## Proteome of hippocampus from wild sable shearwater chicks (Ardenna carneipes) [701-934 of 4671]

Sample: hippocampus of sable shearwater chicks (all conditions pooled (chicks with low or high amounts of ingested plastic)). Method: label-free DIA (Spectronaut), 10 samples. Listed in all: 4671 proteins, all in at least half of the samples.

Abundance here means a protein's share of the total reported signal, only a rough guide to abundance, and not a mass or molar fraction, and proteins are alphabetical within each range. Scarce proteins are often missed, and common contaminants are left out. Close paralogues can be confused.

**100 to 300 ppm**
AAC79889.1 (cytochrome b (mitochondrion)); KFV89220.1 (WD repeat-containing protein 48, partial); KFV89240.1 (6-phosphogluconate dehydrogenase, decarboxylating, partial); KFV89304.1 (Lipid phosphate phosphatase-related protein type 4, partial); KFV89378.1 (Nucleoside diphosphate kinase 3, partial); KFV89390.1 (Purine-rich element-binding protein gamma, partial); KFV89418.1 (60S ribosomal protein L34, partial); KFV89504.1 (Myosin regulatory light chain 2, smooth muscle minor isoform, partial); KFV89580.1 (Eukaryotic translation initiation factor 5); KFV89834.1 (Ubiquitin-conjugating enzyme E2 L3, partial); KFV89903.1 (Ubiquitin carboxyl-terminal hydrolase 7, partial); KFV89958.1 (hypothetical protein N327_13068, partial); KFV89982.1 (Abl interactor 2, partial); KFV90111.1 (hypothetical protein N327_12723, partial); KFV90186.1 (Leucine-rich repeat and immunoglobulin-like domain-containing nogo receptor-interacting protein 1); KFV90223.1 (Tyrosine--tRNA ligase, cytoplasmic, partial); KFV90589.1 (60S ribosomal protein L13, partial); KFV90853.1 (Protein DJ-1); KFV90865.1 (Glycogenin-1, partial); KFV91724.1 (Lactoylglutathione lyase, partial); KFV92006.1 (Sodium- and chloride-dependent GABA transporter 3, partial); KFV92065.1 (ADP-ribosylation factor 6); KFV92145.1 (Guanine nucleotide-binding protein G(s) subunit alpha isoforms XLas, partial); KFV92167.1 (Exportin-2); KFV92401.1 (hypothetical protein N327_08839, partial); KFV92450.1 (hypothetical protein N327_11193, partial); KFV92895.1 (Ribose-phosphate pyrophosphokinase 2, partial).
KFV92964.1 (Protein RUFY3); KFV92995.1 (Heterogeneous nuclear ribonucleoprotein D-like, partial); KFV93056.1 (Polyadenylate-binding protein-interacting protein 1); KFV93098.1 (Charged multivesicular body protein 7, partial); KFV93104.1 (NADH dehydrogenase); KFV93152.1 (Calcium signal-modulating cyclophilin ligand, partial); KFV93204.1 (Disks large 1, partial); KFV93277.1 (Endoplasmic reticulum-Golgi intermediate compartment protein 1, partial); KFV93334.1 (WD repeat-containing protein 47); KFV93339.1 (Actin-related protein 3B, partial); KFV93764.1 (Cell cycle control protein 50A, partial); KFV93774.1 (hypothetical protein N327_05984, partial); KFV94263.1 (Ubiquitin-conjugating enzyme E2 variant 1, partial); KFV94586.1 (Lipid phosphate phosphohydrolase 3, partial); KFV94694.1 (Cytoplasmic phosphatidylinositol transfer protein 1, partial); KFV94822.1 (Aldo-keto reductase family 1 member B10, partial); KFV95701.1 (Macrophage migration inhibitory factor, partial); KFV95727.1 (Nicotinamide phosphoribosyltransferase, partial); KFV95775.1 (Eukaryotic translation initiation factor 2 subunit 2, partial); KFV95781.1 (Aflatoxin B1 aldehyde reductase member 2, partial); KFV96359.1 (Cytohesin-3, partial); KFV96388.1 (Metabotropic glutamate receptor 3, partial); KFV96520.1 (Dynein light chain 2, cytoplasmic, partial); KFV96622.1 (Ras suppressor protein 1, partial); KFV96926.1 (Coactosin-like); KFV97187.1 (hypothetical protein N327_01329); KFV97294.1 (High mobility group protein B1).
KFV97319.1 (Eukaryotic translation initiation factor 3 subunit B, partial); KFV97365.1 (hypothetical protein N327_07446, partial); KFV97451.1 (tRNA-splicing ligase RtcB, partial); KFV97485.1 (Spondin-1, partial); KFV97534.1 (Inositol monophosphatase 1, partial); KFV97628.1 (hypothetical protein N327_03596); KFV97764.1 (Ubiquitin fusion degradation protein 1, partial); KFV97915.1 (Quinone oxidoreductase, partial); KFV98119.1 (hypothetical protein N327_06078, partial); KFV98415.1 (BTB/POZ domain-containing protein KCTD4); KFV98641.1 (60S ribosomal protein L23, partial); KFV98831.1 (Clathrin light chain B, partial); KFV98936.1 (Eukaryotic translation initiation factor 3 subunit G, partial); KFV98951.1 (Leukocyte surface antigen CD47, partial); KFV99294.1 (Proliferation-associated protein 2G4, partial); KFV99304.1 (Kinesin-1 heavy chain, partial); KFV99488.1 (PRKCA-binding protein, partial); KFV99813.1 (Dolichyl-diphosphooligosaccharide--protein glycosyltransferase subunit 1, partial); KFV99871.1 (Mitochondrial import receptor subunit TOM20, partial); KFV99940.1 (Septin-9, partial); KFW00019.1 (AP-3 complex subunit mu-1, partial); KFW00229.1 (Splicing factor, proline- and glutamine-rich, partial); KFW00532.1 (Receptor-type tyrosine-protein phosphatase alpha, partial); KFW00620.1 (Leucine-rich glioma-inactivated protein 1, partial); KFW01525.1 (ATP-dependent RNA helicase DDX1, partial); KFW01635.1 (LanC-like 2, partial); KFW01738.1 (hypothetical protein N327_01348, partial).
KFW01774.1 (Son of sevenless 2, partial); KFW01916.1 (Peptidyl-prolyl cis-trans isomerase B, partial); KFW02098.1 (Amine oxidase); KFW02248.1 (Calpain-1 catalytic subunit, partial); KFW02424.1 (Sorting nexin-3, partial); KFW02442.1 (Wiskott-Aldrich syndrome protein family member 1, partial); KFW02724.1 (putative aminopeptidase NPEPL1, partial); KFW02998.1 (ADP-ribosylation factor-like 3, partial); KFW03336.1 (Serum paraoxonase/arylesterase 2, partial); KFW03598.1 (Plastin-3, partial); KFW04198.1 (hypothetical protein N327_12198); KFW04432.1 (Glycerol-3-phosphate dehydrogenase); KFW04499.1 (GMP synthase); KFW04610.1 (Filamin-B, partial); KFW04656.1 (LanC-like 1, partial); KFW04657.1 (UBX domain-containing protein 4, partial); KFW04740.1 (Dolichyl-diphosphooligosaccharide--protein glycosyltransferase 48 kDa subunit, partial); KFW05587.1 (Myelin protein zero-like 1); KFW05614.1 (Myelin basic protein, partial); KFW05632.1 (Diacylglycerol kinase iota, partial); KFW05649.1 (26S proteasome non-ATPase regulatory subunit 1, partial); KFW05809.1 (Coiled-coil domain-containing protein 93, partial); KFW05834.1 (C-factor, partial); KFW05841.1 (Long-chain-fatty-acid--CoA ligase ACSBG1, partial); KFW05940.1 (F-actin-capping protein subunit beta, partial); KFW06652.1 (hypothetical protein N327_02878, partial); KFW06682.1 (Solute carrier family 12 member 4, partial).
KFW07185.1 (Glutaredoxin-3, partial); KFW07233.1 (Golgi-associated plant pathogenesis-related protein 1, partial); KFW07307.1 (hypothetical protein N327_02749, partial); KFW07462.1 (EH domain-containing protein 3, partial); KFW07809.1 (Double-stranded RNA-binding protein Staufen 2, partial); KFW08080.1 (Non-POU domain-containing octamer-binding protein, partial); KFW08689.1 (Heat shock protein 105 kDa, partial); KFW08874.1 (Shootin-1, partial); KFW09021.1 (5'-nucleotidase domain-containing protein 3, partial); KFW09163.1 (Activator of 90 kDa heat shock protein ATPase 1, partial); KFW10034.1 (Ras-related protein Rab-18, partial); KFW10719.1 (hypothetical protein N327_03746, partial); KFW10955.1 (Calcium/calmodulin-dependent protein kinase kinase 2, partial); KFW10962.1 (Ras GTPase-activating protein 3, partial); KFW11012.1 (hypothetical protein N327_00924, partial); KFW11311.1 (Endophilin-B2, partial); KFW11448.1 (Dipeptidyl aminopeptidase-like 6, partial); KFW11581.1 (60S ribosomal protein L32); KFW12005.1 (Trafficking protein particle complex subunit 5, partial); KFW12055.1 (Plakophilin-4, partial); QOD97286.1 (NADH dehydrogenase subunit 1 (mitochondrion)); XP_009570326.1 (succinyl-CoA:3-ketoacid coenzyme A transferase 1, mitochondrial-like, partial); XP_009570497.1 (disks large homolog 3 isoform X2); XP_009570694.1 (long-chain-fatty-acid--CoA ligase 6 isoform X4); XP_009570789.1 (LOW QUALITY PROTEIN: heterogeneous nuclear ribonucleoprotein H); XP_009570976.1 (superoxide dismutase); XP_009571077.1 (protein HID1, partial).
XP_009571375.1 (threonine--tRNA ligase, cytoplasmic); XP_009571504.1 (arf-GAP with dual PH domain-containing protein 1-like, partial); XP_009571598.1 (eukaryotic translation initiation factor 4 gamma 3); XP_009571775.1 (pyridoxal phosphate phosphatase, partial); XP_009571777.1 (LOW QUALITY PROTEIN: dystonin-like, partial); XP_009571807.1 (huntingtin-interacting protein 1-like, partial); XP_009571838.1 (vacuolar protein sorting-associated protein 4B, partial); XP_009571860.1 (hydroxysteroid dehydrogenase-like protein 2); XP_009572008.1 (fibrinogen beta chain); XP_009572010.1 (fibrinogen gamma chain); XP_009572023.1 (LOW QUALITY PROTEIN: heat shock protein 105 kDa-like); XP_009572107.1 (calcium/calmodulin-dependent protein kinase kinase 1); XP_009572275.1 (ectonucleoside triphosphate diphosphohydrolase 2, partial); XP_009572443.1 (lanC-like protein 2); XP_009572463.1 (regulator of G-protein signaling 12-like, partial); XP_009572924.1 (calcineurin subunit B type 1); XP_009572965.1 (tenascin); XP_009573101.1 (ankyrin-3, partial); XP_009573122.1 (exocyst complex component 8, partial); XP_009573288.1 (LOW QUALITY PROTEIN: prostamide/prostaglandin F synthase); XP_009573291.1 (probable glutamate receptor); XP_009573483.1 (glutamate receptor 1 isoform X2); XP_009574039.1 (ethanolamine-phosphate cytidylyltransferase); XP_009574080.1 (AP-3 complex subunit beta-2-like, partial); XP_009574148.1 (dnaJ homolog subfamily A member 4); XP_009574221.1 (SURP and G-patch domain-containing protein 2); XP_009574289.1 (ephrin type-B receptor 2, partial).
XP_009574437.1 (actin-related protein 3B-like, partial); XP_009574453.1 (growth arrest-specific protein 7, partial); XP_009574471.1 (protein piccolo, partial); XP_009574509.1 (coatomer subunit alpha); XP_009574761.1 (mitochondrial inner membrane protein, partial); XP_009575080.1 (transcription factor BTF3 homolog 4 isoform X2); XP_009575684.1 (60S ribosomal protein L12, partial); XP_009575730.1 (ras/Rap GTPase-activating protein SynGAP-like); XP_009575742.1 (LOW QUALITY PROTEIN: ubiquinol-cytochrome-c reductase complex assembly factor 2, partial); XP_009575755.1 (LOW QUALITY PROTEIN: aminopeptidase B, partial); XP_009575979.1 (cell division control protein 42 homolog isoform X1); XP_009576861.1 (dynamin-3, partial); XP_009577202.1 (prohibitin isoform X1); XP_009577207.1 (solute carrier family 12 member 5-like, partial); XP_009577243.1 (complement C3, partial); XP_009577360.1 (keratin, type I cytoskeletal 19-like); XP_009577469.1 (BTB/POZ domain-containing protein KCTD16-like); XP_009577700.1 (polyadenylate-binding protein 4); XP_009578199.1 (diacylglycerol kinase zeta, partial); XP_009578462.1 (type I inositol 3,4-bisphosphate 4-phosphatase); XP_009578830.1 (LOW QUALITY PROTEIN: actin-binding LIM protein 2-like, partial); XP_009579179.1 (kelch repeat and BTB domain-containing protein 11, partial); XP_009579261.1 (serine/threonine-protein phosphatase 2A 56 kDa regulatory subunit epsilon isoform); XP_009579419.1 (peptidyl-prolyl cis-trans isomerase FKBP3, partial); XP_009579429.1 (4-hydroxy-2-oxoglutarate aldolase, mitochondrial, partial); XP_009579435.1 (nitric oxide synthase, brain); XP_009579459.1 (probable ATP-dependent RNA helicase DDX6).
XP_009579801.1 (acylphosphatase-2); XP_009579838.1 (serine/threonine-protein kinase BRSK2, partial); XP_009579949.1 (ubiquitin carboxyl-terminal hydrolase CYLD isoform X1); XP_009580036.1 (citron Rho-interacting kinase); XP_009580210.1 (ELAV-like protein 2 isoform X1); XP_009580228.1 (LOW QUALITY PROTEIN: serum albumin-like); XP_009580578.1 (rap guanine nucleotide exchange factor 2 isoform X1); XP_009580649.1 (calcium-dependent secretion activator 2-like); XP_009580855.1 (alpha-actinin-4-like, partial); XP_009581225.1 (connector enhancer of kinase suppressor of ras 2, partial); XP_009581298.1 (ribosome maturation protein SBDS, partial); XP_009581338.1 (zinc finger C2HC domain-containing protein 1A, partial); XP_009581531.1 (src substrate cortactin isoform X1); XP_009581583.1 (LOW QUALITY PROTEIN: BTB/POZ domain-containing protein KCTD12-like); XP_009581836.1 (mitogen-activated protein kinase 9 isoform X2); XP_009581930.1 (double-stranded RNA-binding protein Staufen homolog 1 isoform X3); XP_009582195.1 (CLIP-associating protein 2-like); XP_009582374.1 (cyclin-dependent kinase 18); XP_009582514.1 (LOW QUALITY PROTEIN: proteasome subunit alpha type-1); XP_009582577.1 (myosin-9); XP_009582844.1 (E2/E3 hybrid ubiquitin-protein ligase UBE2O); XP_009582846.1 (vacuolar protein sorting-associated protein 45); XP_009582858.1 (phospholipid-transporting ATPase IA, partial); XP_009582899.1 (sodium channel protein type 3 subunit alpha, partial); XP_009582983.1 (protein FAM49B isoform X2); XP_009583265.1 (synaptic vesicle glycoprotein 2B-like); XP_009583271.1 (protein kinase C beta type-like).
XP_009583879.1 (cysteine-rich protein 2-like, partial); XP_009583920.1 (beta-soluble NSF attachment protein); XP_009583932.1 (reticulon-1-like, partial); XP_009584029.1 (abl interactor 1, partial); XP_009584116.1 (rho guanine nucleotide exchange factor 6); XP_009584172.1 (26S proteasome non-ATPase regulatory subunit 11, partial); XP_009584335.1 (dynactin subunit 4 isoform X2); XP_009584725.1 (ras-related protein Ral-B); XP_009584975.1 (nucleophosmin, partial); XP_009585203.1 (regulator of nonsense transcripts 2, partial); XP_009585391.1 (active breakpoint cluster region-related protein, partial); XP_009585409.1 (LOW QUALITY PROTEIN: eukaryotic translation initiation factor 4 gamma 1, partial); XP_009585457.1 (mitochondrial carrier homolog 1, partial); XP_009585507.1 (LOW QUALITY PROTEIN: AP-1 complex subunit gamma-1-like); XP_009585633.1 (secernin-1); XP_009585705.1 (putative adenosylhomocysteinase 3, partial); XP_009585845.1 (LOW QUALITY PROTEIN: connector enhancer of kinase suppressor of ras 2-like, partial); XP_009586529.1 (vacuolar protein sorting-associated protein 13A-like, partial).